**wzt (ABC subunit of A-band LPS efflux transporter), Pseudomonas aeruginosa**

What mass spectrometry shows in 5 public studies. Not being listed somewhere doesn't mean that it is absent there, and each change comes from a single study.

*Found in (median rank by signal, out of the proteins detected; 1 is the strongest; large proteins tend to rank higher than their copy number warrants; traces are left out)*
- cultured cells (Pseudomonas aeruginosa with Pseudomonas phage phiKZ) — no. 1400 of 2700 (1 study)
- cultured cells — no. 2300 of 3800 (4 studies, 720 to 2700)

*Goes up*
- nutrient-replete growth vs 48 h nitrogen starvation [Pseudomonas aeruginosa UCBPP-PA14 cells in MOPS minimal medium]: 3.2× (n=4)